**SPATA6 Spermatogenesis-associated protein 6, Homo sapiens**

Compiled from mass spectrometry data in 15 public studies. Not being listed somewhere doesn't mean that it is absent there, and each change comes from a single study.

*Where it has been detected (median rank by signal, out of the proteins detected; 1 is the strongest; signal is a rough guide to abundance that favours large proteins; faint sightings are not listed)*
• sperm	#620 of 2600 (9 studies, middle half 450 to 910)
• nasal epithelium ALI culture	#1200 of 4300 (1 study)
• nasal epithelium ALI culture (Homo sapiens with Severe acute respiratory syndrome coronavirus 2)	#1200 of 4300 (1 study)
• bronchial epithelial cells	#2400 of 3700 (1 study)
• bronchoalveolar lavage fluid	#3100 of 4600 (1 study)

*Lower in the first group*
• large cell carcinoma vs adenocarcinoma, in early-stage non-small cell lung cancer tumours: 1.7-fold (n=22)

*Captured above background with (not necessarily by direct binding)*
• EMC1-myc (Bpa variants) pull-down vs empty vector control, in anti-myc pull-downs from human HEK293T cells: 3.6-fold (n=4)

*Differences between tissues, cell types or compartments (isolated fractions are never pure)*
• FOXJ1-positive vs FOXJ1-negative epithelium, in laser-microdissected epithelial cells from human fallopian tube lesions and high-grade serous carcinoma: 3.6-fold higher (n=25)